## Diskette (Ada3) in Drosophila melanogaster

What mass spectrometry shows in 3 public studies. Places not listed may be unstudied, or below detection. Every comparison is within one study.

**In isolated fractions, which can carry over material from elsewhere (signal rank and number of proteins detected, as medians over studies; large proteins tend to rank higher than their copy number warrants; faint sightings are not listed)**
- Kc167 cells, nucleus — #580 of 3600 (1 study)
- embryo, nucleus — #900 of 3600 (1 study)

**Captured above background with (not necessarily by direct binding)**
- hangover-GFP anti-GFP IP vs untagged control anti-GFP IP [nuclear extracts of Drosophila S2 cells]: 4.2x (n=3)